**Cytochrome c oxidase subunit 2 (MT-CO2), Homo sapiens (entries 1 to 300 of 1200)**

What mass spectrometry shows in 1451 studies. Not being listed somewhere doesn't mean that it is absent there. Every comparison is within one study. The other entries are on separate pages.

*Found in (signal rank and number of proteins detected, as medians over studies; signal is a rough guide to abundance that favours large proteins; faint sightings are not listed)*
- jejunal enterocytes	#4 of 6200 (1 study)
- jejunal mucosa	#7 of 6400 (1 study)
- jejunal enteroids	#14 of 6700 (1 study)
- rectal cancer	#15 of 4000 (1 study)
- myocardium	#14 of 2800 (1 study)
- temporal cortex	#22 of 4800 (2 studies, 14 to 29)
- right ventricle myocardium	#21 of 2600 (1 study)
- dentate gyrus	#30 of 4900 (1 study)
- right atrial appendage	#29 of 3900 (1 study)
- patient-derived tumoroids	#42 of 6600 (1 study)
- Purkinje cells	#32 of 3400 (1 study)
- heart left ventricle	#37 of 3100 (5 studies, 37 to 97)
- colon goblet cells	#55 of 6800 (1 study)
- NCI-H660 cells	#67 of 9500 (1 study)
- brainstem	#44 of 4000 (1 study)
- transplanted colon organoids	#56 of 4700 (1 study)
- left ventricle myocardium	#43 of 2700 (3 studies, 24 to 97)
- small intestine epithelium	#27 of 890 (1 study)
- CD8+ CAR-T cells	#74 of 6400 (1 study)
- left ventricle	#66 of 5000 (5 studies, 38 to 400)
- CA1 region of hippocampus	#68 of 5300 (1 study)
- liver metastasis	#85 of 7000 (1 study)
- heart	#46 of 2000 (5 studies, 28 to 49)
- CD4+ CAR-T cells	#74 of 5100 (1 study)
- gastric tumor tissue	#40 of 1500 (1 study)
- perirhinal cortex	#75 of 4900 (1 study)
- entorhinal cortex	#84 of 4800 (1 study)
- soleus muscle	#85 of 4700 (2 studies, 32 to 140)
- cardiac microtissue	#73 of 3300 (1 study)
- gastric tumor tissue immune cells	#52 of 1600 (1 study)
- bone marrow	#84 of 3800 (2 studies, 36 to 130)
- pancreas	#110 of 6200 (3 studies, 100 to 210)
- amniotic fluid cells	#74 of 2700 (1 study)
- colorectal adenoma	#110 of 5200 (2 studies, 48 to 160)
- colon organoids	#140 of 7500 (1 study)
- primary hepatocytes	#120 of 4900 (3 studies, 100 to 130)
- 143B cells	#120 of 4500 (1 study)
- type 1 skeletal muscle fibers	#79 of 1900 (1 study)
- sperm	#93 of 2600 (9 studies, middle half 47 to 440)
- KURAMOCHI cells	#130 of 5100 (1 study)
- cerebral cortex	#130 of 4600 (6 studies, 60 to 510)
- esophageal epithelium	#96 of 2500 (1 study)
- neural stem cells	#180 of 8400 (2 studies, 150 to 200)
- cardiac endothelial cells	#180 of 8400 (1 study)
- HEK293T cells (Homo sapiens with Severe acute respiratory syndrome coronavirus 2)	#140 of 5200 (1 study)
- parietal cortex	#120 of 3700 (1 study)
- SW1463 cells	#180 of 8600 (1 study)
- HepaRG cells	#95 of 2200 (3 studies, 84 to 140)
- skeletal muscle fibers	#94 of 2200 (7 studies, 17 to 160)
- thyroid gland	#130 of 4000 (3 studies, 58 to 920)
- lung adenocarcinoma cells	#160 of 5600 (3 studies, 99 to 460)
- AML blasts	#160 of 5800 (2 studies, 30 to 290)
- kidney endothelial cells	#200 of 8500 (1 study)
- exocrine pancreas	#160 of 5800 (2 studies, 78 to 250)
- CuFi-5 cells	#130 of 3700 (1 study)
- KM12C cells	#180 of 6800 (1 study)
- cortical plate	#110 of 2600 (1 study)
- mobilized peripheral blood CD34+ cells	#210 of 8300 (1 study)
- liver endothelial cells	#210 of 8400 (1 study)
- lung endothelial cells	#220 of 8500 (1 study)
- endothelial colony forming cells	#220 of 8300 (1 study)
- intestinal organoid monolayers (Homo sapiens with microbial community)	#200 of 6300 (1 study)
- leukemic stem/progenitor cells	#220 of 7800 (1 study)
- type 2 skeletal muscle fibers	#110 of 1900 (1 study)
- A2780 cells	#220 of 7300 (3 studies, 130 to 820)
- AML cells	#200 of 6000 (3 studies, 100 to 1300)
- MDA-MB-415 cells	#160 of 4000 (1 study)
- cardiac organoids	#180 of 5200 (2 studies, 120 to 250)
- brain endothelial cells	#240 of 8500 (1 study)
- hippocampal graft (Homo sapiens with Mus musculus)	#230 of 7600 (1 study)
- kidney tubules	#190 of 5000 (1 study)
- gastric tumor stroma	#110 of 1500 (1 study)
- liver sinusoidal endothelial cells	#230 of 6800 (1 study)
- monocytes (Homo sapiens with Zika virus)	#150 of 2800 (1 study)
- iPSC-derived cardiomyocytes	#220 of 6000 (7 studies, 43 to 550)
- semen	#120 of 1800 (1 study)
- MUTZ-3 cells	#180 of 4200 (1 study)
- skeletal muscle	#130 of 2100 (17 studies, middle half 67 to 180)
- medulloblastoma tumor	#260 of 8300 (1 study)
- IGROV1 cells	#210 of 5200 (1 study)
- colon	#190 of 4400 (7 studies, 120 to 2500)
- lung alveoli	#120 of 1700 (1 study)
- trigeminal ganglion	#140 of 2300 (1 study)
- muscle-tendon tissue	#160 of 3000 (1 study)
- high-grade glioma	#180 of 3500 (2 studies, 130 to 230)
- cerebellum	#190 of 3700 (5 studies, 66 to 310)
- C3A cells	#180 of 3400 (1 study)
- occipital cortex	#190 of 3800 (1 study)
- CD8+ T cell clones	#170 of 2800 (1 study)
- temporal lobe	#200 of 3800 (1 study)
- Merkel cell carcinoma xenograft tumor (Homo sapiens with Mus musculus)	#340 of 11000 (1 study)
- blood outgrowth endothelial cells	#300 of 8300 (1 study)
- duodenum	#120 of 1300 (2 studies, 24 to 220)
- hepatocytes	#200 of 3500 (7 studies, 110 to 540)
- A375R cells	#260 of 5600 (1 study)
- AMO-1 cells	#250 of 5300 (1 study)
- H441 cells	#300 of 7600 (3 studies, 120 to 510)
- HEK293 Flp-In cells	#320 of 8400 (1 study)
- SK-MEL-2 cells	#280 of 6600 (1 study)
- terminal ileum	#140 of 1500 (1 study)
- proximal colon	#140 of 1600 (1 study)
- kidney cortex	#250 of 4600 (2 studies, 120 to 370)
- BLM cells	#320 of 7700 (1 study)
- OE33 cells	#270 of 5500 (1 study)
- adrenal gland	#290 of 6300 (3 studies, 270 to 300)
- iPSC-derived macrophages	#250 of 4500 (4 studies, 120 to 650)
- ES-2 cells	#260 of 4800 (1 study)
- cultured cancer cells	#340 of 8300 (1 study)
- ileum	#220 of 3500 (1 study)
- skin tumor	#220 of 3500 (2 studies, 81 to 360)
- MEG-01 cells	#320 of 7300 (2 studies, 90 to 550)
- peripheral blood leukemia cells	#280 of 5600 (3 studies, 250 to 390)
- ileal surface epithelium	#120 of 1100 (1 study)
- IMR-90 cells	#330 of 7500 (1 study)
- breast tumor	#230 of 3700 (8 studies, middle half 110 to 660)
- medulloblastoma	#330 of 7700 (2 studies, 250 to 420)
- DU145 cells	#300 of 6200 (2 studies, 270 to 330)
- chronic lymphocytic leukemia cells	#240 of 3800 (3 studies, 9 to 520)
- JHOC-5 cells	#320 of 6900 (2 studies, 130 to 510)
- substantia nigra	#220 of 3200 (4 studies, 92 to 580)
- dermis	#190 of 2500 (2 studies, 47 to 340)
- bile duct	#200 of 2800 (2 studies, 65 to 340)
- ventricular zone	#200 of 2600 (1 study)
- HT-29 cells	#340 of 7500 (5 studies, 200 to 1800)
- nasal epithelium ALI culture (Homo sapiens with Severe acute respiratory syndrome coronavirus 2)	#260 of 4300 (1 study)
- SK-HEP-1 cells	#240 of 3600 (1 study)
- appendix	#180 of 2000 (1 study)
- VCaP cells	#320 of 6300 (2 studies, 220 to 410)
- T24 cells	#320 of 6400 (2 studies, 260 to 380)
- MOLM-13 cells	#280 of 4800 (4 studies, 30 to 620)
- nasal epithelium ALI culture	#260 of 4300 (1 study)
- peripheral blood AML blasts	#300 of 5500 (1 study)
- differentiated neural progenitor cells	#320 of 5900 (1 study)
- iPSC-derived endothelial cells	#340 of 6700 (1 study)
- pancreatic ductal adenocarcinoma xenograft (Homo sapiens with Mus musculus)	#220 of 2800 (1 study)
- KM12SM cells	#340 of 6700 (1 study)
- liver	#280 of 4700 (20 studies, middle half 200 to 450)
- OVSAHO cells	#290 of 5000 (1 study)
- NCI-H2030 cells	#310 of 5600 (2 studies, 300 to 330)
- differentiated neurons	#240 of 3200 (1 study)
- B cells	#210 of 2400 (2 studies, 200 to 220)
- skin organoid epidermis	#360 of 7100 (1 study)
- IMR-32 cells	#240 of 3200 (1 study)
- tonsil	#260 of 3600 (2 studies, 170 to 340)
- frontal lobe	#230 of 3000 (1 study)
- aortic smooth muscle cells	#310 of 5300 (1 study)
- kidney	#220 of 2700 (10 studies, middle half 99 to 400)
- prefrontal cortex	#310 of 5000 (2 studies, 140 to 480)
- QBI-293 cells	#360 of 7000 (1 study)
- hCMEC/D3 cells	#320 of 5500 (2 studies, 310 to 330)
- ascending colon	#210 of 2300 (1 study)
- hippocampus	#280 of 4100 (4 studies, 81 to 1800)
- PeTa cells	#270 of 3700 (1 study)
- Burkitt lymphoma tumor	#310 of 4900 (1 study)
- amygdala	#180 of 1700 (1 study)
- prostate cancer cells	#380 of 7100 (3 studies, 16 to 500)
- hepatocyte-like cells	#260 of 3300 (1 study)
- teratoma	#270 of 3400 (1 study)
- thoracic aorta	#380 of 6800 (1 study)
- enteroids	#370 of 6300 (1 study)
- medulla oblongata	#250 of 2900 (1 study)
- anterior lens capsule	#340 of 5500 (1 study)
- brain parenchyma	#110 of 570 (1 study)
- distal colon	#190 of 1600 (1 study)
- iPSC-derived microglia	#330 of 4800 (4 studies, 190 to 1800)
- brain	#300 of 3800 (5 studies, 43 to 750)
- LNCaP cells	#340 of 5000 (8 studies, middle half 100 to 580)
- diffuse intrinsic pontine glioma cells	#250 of 2600 (1 study)
- CaOV3 cells	#350 of 5000 (1 study)
- NCI-H292 cells	#220 of 2000 (1 study)
- NIH:OVCAR-3 cells	#350 of 4900 (1 study)
- microglia	#420 of 7200 (1 study)
- colorectal tumor	#360 of 5100 (4 studies, 270 to 880)
- AC16 cells	#400 of 6500 (2 studies, 370 to 440)
- OV231 cells	#430 of 7200 (1 study)
- SK-N-BE(2)-C cells	#350 of 4700 (1 study)
- CD8+ T cells	#250 of 2400 (4 studies, 190 to 330)
- iPSC-derived dopaminergic neurons	#490 of 8800 (1 study)
- CD4+ T cells	#380 of 5200 (4 studies, 180 to 520)
- placenta barrier model	#440 of 7000 (1 study)
- T-REx-293 cells	#450 of 7100 (2 studies, 340 to 560)
- brown adipocytes	#300 of 3100 (1 study)
- iPSC-derived neurons	#440 of 6800 (6 studies, 70 to 2800)
- induced neurons	#410 of 5900 (5 studies, 140 to 2800)
- exocrine pancreas parenchyma	#270 of 2500 (1 study)
- A431 cells	#420 of 6200 (4 studies, 330 to 560)
- intracellular in epithelial cells (Pseudomonas aeruginosa with Homo sapiens)	#350 of 4200 (1 study)
- olfactory bulb	#300 of 3000 (2 studies, 74 to 520)
- peripheral blood mononuclear cells	#410 of 5900 (5 studies, 21 to 2200)
- hepatic progenitor cells	#310 of 3400 (1 study)
- hepatic stellate cells	#430 of 6400 (1 study)
- A549 cells	#430 of 6300 (27 studies, middle half 260 to 1500)
- craniopharyngioma	#330 of 3600 (1 study)
- ReN-derived astrocytes	#260 of 2300 (1 study)
- mature scar	#210 of 1400 (1 study)
- OMM2.5 cells	#320 of 3400 (1 study)
- skin fibroblasts	#370 of 4400 (7 studies, 290 to 4200)
- stem cell-derived islets	#380 of 4700 (1 study)
- stem cell-derived cardiomyocyte aggregates	#350 of 4000 (1 study)
- ovarian tumor	#480 of 7300 (3 studies, 290 to 650)
- adrenal medulla	#280 of 2400 (1 study)
- HCC1937 cells	#360 of 4100 (1 study)
- left atrium	#410 of 5300 (1 study)
- jejunum	#73 of 160 (1 study)
- head and neck squamous cell carcinoma tumor	#550 of 9200 (1 study)
- LPS141 cells	#470 of 6600 (1 study)
- CD34+ bone marrow cells	#370 of 4100 (1 study)
- HepG2 cells	#450 of 6200 (19 studies, middle half 260 to 890)
- skin mast cells	#310 of 2900 (1 study)
- HUVEC	#450 of 6000 (7 studies, 210 to 1500)
- BeWo b30 cells	#370 of 4000 (1 study)
- MV4-11 cells	#470 of 6300 (6 studies, 120 to 830)
- bone marrow reticulocytes	#250 of 1700 (1 study)
- monocyte-derived mature dendritic cells (Homo sapiens with Human alphaherpesvirus 2)	#370 of 3900 (1 study)
- OVCAR-3 cells	#510 of 7300 (3 studies, 200 to 630)
- KYSE-270 cells	#540 of 8300 (1 study)
- NCI-H1975 cells	#440 of 5500 (2 studies, 400 to 490)
- HEK293 cells	#460 of 5900 (49 studies, middle half 320 to 690)
- SEM cells	#540 of 8100 (1 study)
- pluripotent stem cells	#450 of 5600 (1 study)
- BEAS-2B cells	#300 of 2500 (3 studies, 240 to 1100)
- Expi293F cells	#360 of 3400 (1 study)
- LGG275 astrocytoma cells	#450 of 5300 (1 study)
- anus	#310 of 2600 (1 study)
- NUGC-4 cells	#300 of 2300 (1 study)
- paraganglioma	#360 of 3500 (1 study)
- sputum	#290 of 2200 (2 studies, 250 to 330)
- SK-MEL-147 cells	#550 of 8000 (1 study)
- SK-MEL-239 cells	#430 of 4700 (1 study)
- MelJuSo cells	#450 of 5000 (2 studies, 370 to 520)
- liver spheroids	#390 of 3700 (2 studies, 360 to 410)
- retina	#410 of 4100 (2 studies, 280 to 540)
- hepatocyte spheroids	#360 of 3200 (3 studies, 130 to 360)
- MCF10A cells	#430 of 4500 (10 studies, middle half 250 to 620)
- regulatory T cells	#360 of 3100 (1 study)
- adipose tissue mast cells	#350 of 3000 (1 study)
- Huh7 cells (Homo sapiens with Dengue virus)	#280 of 1800 (1 study)
- MNT-1 cells	#490 of 5800 (2 studies, 280 to 710)
- iPSC-derived cardiac cells	#540 of 6800 (1 study)
- white matter	#290 of 2000 (6 studies, 190 to 660)
- monocyte-derived macrophages	#400 of 3900 (10 studies, middle half 270 to 630)
- brain microvascular endothelial cells	#460 of 4900 (5 studies, 350 to 640)
- SCaBER cells	#480 of 5400 (1 study)
- HepAD38 cells	#430 of 4400 (1 study)
- NB4 cells	#460 of 4900 (2 studies, 250 to 670)
- monocyte-derived mature dendritic cells (Homo sapiens with Human alphaherpesvirus 1)	#410 of 3900 (1 study)
- bone marrow mesenchymal stromal cells	#460 of 4800 (2 studies, 180 to 740)
- myotubes	#400 of 3700 (2 studies, 360 to 440)
- olfactory mucosa	#380 of 3300 (1 study)
- Huh7 xenograft tumor (Homo sapiens with Mus musculus)	#440 of 4400 (1 study)
- H1299 cells	#570 of 7300 (3 studies, 86 to 1900)
- intestinal epithelial cell monolayers	#500 of 5500 (1 study)
- ChiPS4 cells	#420 of 3900 (1 study)
- HL-60 cells	#490 of 5400 (5 studies, 160 to 1600)
- cytotrophoblast progenitor cells	#360 of 2900 (1 study)
- lung airway cells	#260 of 1500 (1 study)
- intestine	#330 of 2400 (2 studies, 120 to 540)
- glomeruli	#270 of 1600 (3 studies, 120 to 840)
- SU.86.86 cells	#610 of 7900 (1 study)
- conventional CD4+ T cells	#370 of 3000 (1 study)
- WM239A cells	#580 of 7200 (1 study)
- podocytes	#340 of 2400 (1 study)
- CD3+ T cells	#380 of 3100 (1 study)
- monocytes	#370 of 2900 (4 studies, 120 to 1100)
- U-87 MG cells	#500 of 5200 (4 studies, 320 to 770)
- pancreatic tumor epithelium	#390 of 3200 (1 study)
- TT cells	#620 of 8100 (1 study)
- fibroblasts	#570 of 6800 (5 studies, 370 to 4000)
- 22Rv1 cells	#500 of 5100 (9 studies, middle half 290 to 1000)
- brain capillary	#140 of 390 (1 study)
- SD-1 cells	#530 of 5700 (1 study)
- skeletal muscle myotubes	#420 of 3600 (1 study)
- HFF-1 cells (Homo sapiens with Human betaherpesvirus 5)	#510 of 5100 (1 study)
- breast lobules	#210 of 900 (1 study)
- H1944 cells	#370 of 2700 (1 study)
- mature monocyte-derived dendritic cells (Homo sapiens with human herpesvirus 2)	#440 of 3800 (1 study)
- HMy2.C1R cells	#640 of 7700 (1 study)
- left atrial appendage	#340 of 2200 (1 study)
- NCI-H23 cells	#540 of 5400 (2 studies, 320 to 760)
- Calu-3 cells	#630 of 7400 (2 studies, 110 to 1100)
- H1975 cells	#400 of 3000 (1 study)
- brain organoids (Homo sapiens with Oropouche virus)	#540 of 5200 (1 study)
- BT12 cells	#360 of 2400 (1 study)
- A549 cells (Homo sapiens with Influenza B virus)	#540 of 5300 (1 study)
- prostate cancer organoids	#630 of 7100 (1 study)
- skin dermal-epidermal junction	#230 of 920 (1 study)
- LS180 cells	#780 of 11000 (1 study)
- KGN cells	#480 of 4100 (3 studies, 360 to 720)
- CHP-212 cells	#330 of 1900 (1 study)
- proximal tubular epithelial cells	#610 of 6400 (1 study)
- SaOS-2 cells	#560 of 5400 (2 studies, 270 to 860)
- monocyte-derived mature dendritic cells	#480 of 3900 (1 study)
- bronchoalveolar lavage fluid	#520 of 4600 (1 study)
- H4 cells	#560 of 5100 (1 study)
- U2OS cells	#550 of 5000 (19 studies, middle half 380 to 1200)
- NT2 cells	#610 of 6100 (2 studies, 410 to 800)
- pelvis	#580 of 5400 (1 study)
- SK-N-BE(2) cells	#640 of 6600 (2 studies, 610 to 680)
- BT-549 cells	#670 of 7000 (3 studies, 400 to 4500)
- PNT1A cells	#580 of 5300 (1 study)